Pseudomonas aeruginosa Putative acyl-CoA dehydrogenase (PA14_06620)

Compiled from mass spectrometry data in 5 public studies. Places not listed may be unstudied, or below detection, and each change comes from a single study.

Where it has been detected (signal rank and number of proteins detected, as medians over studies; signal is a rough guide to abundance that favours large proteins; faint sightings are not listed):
  pellicle biofilm | #450 of 1800 (1 study)
  cultured cells | #1400 of 2700 (4 studies, 1000 to 1800)

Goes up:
  two trpL leader mutations vs miaA deletion alone [Pseudomonas aeruginosa PA14 cultures]: 3.2x (n=3)